== Proteome of microglia sorted from 3-month-old mouse brain after sham surgery (1 to 205 of 5954) ==

Young adult male C57BL/6 mice underwent a sham operation, consisting of a scalp incision without craniectomy or impact. Microglia were then obtained from the operated-side hemisphere by enzymatic dissociation, removal of myelin and red cells, and sorting of CD11b-positive, CD45-intermediate cells. These animals form the uninjured reference group for a traumatic brain injury study.

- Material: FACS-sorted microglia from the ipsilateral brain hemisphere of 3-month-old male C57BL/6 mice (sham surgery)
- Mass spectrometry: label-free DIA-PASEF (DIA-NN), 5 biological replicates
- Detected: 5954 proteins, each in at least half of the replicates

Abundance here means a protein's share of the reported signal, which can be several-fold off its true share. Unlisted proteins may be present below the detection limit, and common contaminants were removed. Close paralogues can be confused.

rank	gene	amount (%)	seen in
1	H4c1	1.6	5/5
2	Actb	1.2	5/5
3	H1-2	1.1	5/5
4	Tmsb4x	0.85	5/5
5	H1-4	0.85	5/5
6	Ctsd	0.79	5/5
7	Hnrnpa2b1	0.77	5/5
8	Calm3	0.72	5/5
9	H2bc7/H2bc9/H2bc4	0.69	5/5
10	H2bc21	0.65	5/5
11	Tubb5	0.6	5/5
12	Tuba1c	0.52	5/5
13	Ppia	0.5	5/5
14	Pfn1	0.49	5/5
15	H2ac4/H2ac6/H2ac7/…	0.48	5/5
16	Rgs10	0.47	5/5
17	Tuba4a	0.47	5/5
18	Ckb	0.43	5/5
19	Ppt1	0.42	5/5
20	Arhgdia	0.39	5/5
21	Ldhb	0.39	5/5
22	Asah1	0.37	5/5
23	Cfl1	0.37	5/5
24	Atp5f1b	0.36	5/5
25	Hspe1	0.36	5/5
26	Eef1a1	0.35	5/5
27	Ywhae	0.35	5/5
28	Hspa8	0.35	5/5
29	Calr	0.34	5/5
30	Hsp90b1	0.33	5/5
31	Gapdh	0.33	5/5
32	Basp1	0.33	5/5
33	Hspa5	0.32	5/5
34	Rplp2	0.3	5/5
35	Gnai2	0.3	5/5
36	Canx	0.29	5/5
37	Efhd2	0.29	5/5
38	Cst3	0.28	5/5
39	Ywhaz	0.28	5/5
40	Hnrnpd	0.28	5/5
41	Rab15	0.27	5/5
42	H1-5	0.27	5/5
43	Hnrnpa3	0.27	5/5
44	Anp32a	0.26	5/5
45	Hspa9	0.26	5/5
46	Pdia3	0.26	5/5
47	Ddx5	0.26	5/5
48	Hnrnpa1	0.26	5/5
49	Hexb	0.26	5/5
50	Rab1b	0.26	5/5
51	Rbmx	0.25	5/5
52	Hnrnpm	0.25	5/5
53	Prdx5	0.25	5/5
54	Hnrnph2	0.25	5/5
55	Prdx1	0.25	5/5
56	Hnrnpab	0.24	5/5
57	Rps19	0.23	5/5
58	Rab11b	0.23	5/5
59	Fus	0.23	5/5
60	Hsp90ab1	0.23	5/5
61	Txn	0.22	5/5
62	Psap	0.22	5/5
63	Erh	0.21	5/5
64	Hnrnpk	0.21	5/5
65	Hnrnpc	0.21	5/5
66	Tpp1	0.21	5/5
67	Vdac2	0.2	5/5
68	Hnrnpl	0.2	5/5
69	Atp5f1a	0.19	5/5
70	Hmgb1	0.19	5/5
71	Srsf6	0.19	5/5
72	Tpm3	0.19	5/5
73	Sfpq	0.19	5/5
74	Eno1	0.18	5/5
75	Arf2	0.18	5/5
76	Srsf9	0.18	5/5
77	Epdr1	0.18	5/5
78	Myl6	0.18	5/5
79	Rap1b	0.17	5/5
80	Snrpd3	0.17	5/5
81	Anxa2	0.17	5/5
82	Tubb4a	0.17	5/5
83	Lmnb1	0.17	5/5
84	Srsf3	0.17	5/5
85	Taldo1	0.16	5/5
86	Ncl	0.16	5/5
87	Tra2b	0.16	5/5
88	P4hb	0.16	5/5
89	H2az1/H2az2	0.16	5/5
90	Dpysl2	0.16	5/5
91	Tubb2a	0.16	5/5
92	Ptms	0.16	5/5
93	Rab5c	0.15	5/5
94	Prdx2	0.15	5/5
95	Hnrnpu	0.15	5/5
96	Marcks	0.15	5/5
97	Anxa3	0.15	5/5
98	Mdh2	0.15	5/5
99	Fkbp2	0.15	5/5
100	Pkm	0.15	5/5
101	Dpy30	0.15	5/5
102	Erp29	0.15	5/5
103	Abhd12	0.15	5/5
104	H1-0	0.15	5/5
105	Ppp3ca	0.15	5/5
106	Srsf2	0.14	5/5
107	Ywhah	0.14	5/5
108	H3-5/H3-3a	0.14	5/5
109	Rab7a	0.14	5/5
110	Rac1	0.14	5/5
111	Eef1d	0.14	5/5
112	Ptgs1	0.14	5/5
113	Ptbp1	0.14	5/5
114	Rpsa	0.14	5/5
115	Cndp2	0.14	5/5
116	Ctss	0.14	5/5
117	Macroh2a1	0.14	5/5
118	Srsf1	0.14	5/5
119	Cox5b	0.13	5/5
120	Crybb1	0.13	5/5
121	Trim28	0.13	5/5
122	Lcp1	0.13	5/5
123	Kctd12	0.13	5/5
124	Msn	0.13	5/5
125	Sod1	0.13	5/5
126	Mdh1	0.13	5/5
127	Qki	0.13	5/5
128	Cotl1	0.13	5/5
129	Ywhab	0.13	5/5
130	Aldoa	0.13	5/5
131	Lmnb2	0.13	5/5
132	Srsf7	0.13	5/5
133	Psme1	0.13	5/5
134	Bin1	0.12	5/5
135	Myl12b	0.12	5/5
136	Ewsr1	0.12	5/5
137	Bin2	0.12	5/5
138	Cox5a	0.12	5/5
139	Hmga1	0.12	5/5
140	Ran	0.12	5/5
141	Lasp1	0.12	5/5
142	Cox7a2	0.12	5/5
143	Tmpo	0.12	5/5
144	Capzb	0.12	5/5
145	Hnrnpf	0.12	5/5
146	Ddx39b	0.12	5/5
147	Vamp3	0.11	5/5
148	Mtatp8	0.11	5/5
149	Capza2	0.11	5/5
150	Alyref	0.11	5/5
151	Rpl11	0.11	5/5
152	Sumo2	0.11	5/5
153	Tpd52	0.11	5/5
154	Cs	0.11	5/5
155	Coro1a	0.11	5/5
156	Aco2	0.11	5/5
157	Nono	0.11	5/5
158	Mtco2	0.11	5/5
159	Dynll2	0.11	5/5
160	Tardbp	0.11	5/5
161	Glud1	0.11	5/5
162	Pcbp1	0.1	5/5
163	Myl9	0.1	5/5
164	Aif1	0.1	5/5
165	Hnrnpa0	0.1	5/5
166	Vdac1	0.1	5/5
167	Gnb2	0.1	5/5
168	Hnrnpdl	0.1	5/5
169	Tubb4b	0.1	4/5
170	Ptpn6	0.1	5/5
171	Pld4	0.1	5/5
172	Tpi1	0.1	5/5
173	Rps18	0.1	5/5
174	Vim	0.1	5/5
175	Magoh/Magohb	0.1	5/5
176	Cyb5a	0.1	5/5
177	Arsb	0.099	5/5
178	Set	0.099	5/5
179	Elavl1	0.099	5/5
180	Apex1	0.099	5/5
181	Sarnp	0.098	5/5
182	Hsp90aa1	0.098	5/5
183	Tmx3	0.098	5/5
184	Prdx4	0.098	5/5
185	Ppib	0.098	5/5
186	Khsrp	0.098	5/5
187	Cyrib	0.097	5/5
188	Vapa	0.097	5/5
189	H2-D1	0.097	5/5
190	Prdx3	0.097	5/5
191	Rbbp4	0.096	5/5
192	Syncrip	0.096	5/5
193	Slc25a5	0.095	5/5
194	Atp5pd	0.095	5/5
195	Sub1	0.095	5/5
196	Itgam	0.095	5/5
197	Stx7	0.094	5/5
198	Cap1	0.094	5/5
199	Sh3bgrl3	0.094	5/5
200	Psma7	0.093	5/5
201	Dsp	0.093	5/5
202	Ctsz	0.093	5/5
203	Snrpe	0.093	5/5
204	Tubb2b	0.093	5/5
205	Clta	0.093	5/5

Lysosomal hydrolases such as cathepsin D, palmitoyl-protein thioesterase 1 and acid ceramidase, together with cystatin C and Rgs10, appear among the abundant proteins, consistent with microglial identity.